Probable M18 family aminopeptidase 2 (apeB) in Pseudomonas entomophila [Q1IDE6]

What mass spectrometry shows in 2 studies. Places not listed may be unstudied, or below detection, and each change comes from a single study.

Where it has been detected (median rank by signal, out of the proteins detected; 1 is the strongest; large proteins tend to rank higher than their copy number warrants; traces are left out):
cultured cells	no. 860 of 3200 (1 study)
gut (Drosophila melanogaster with Pseudomonas entomophila)	no. 1900 of 4900 (1 study)

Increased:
dissected guts of adult female Drosophila melanogaster | P. entomophila infection (16 h) vs uninfected | quantified only in female 16 h infected (n=5)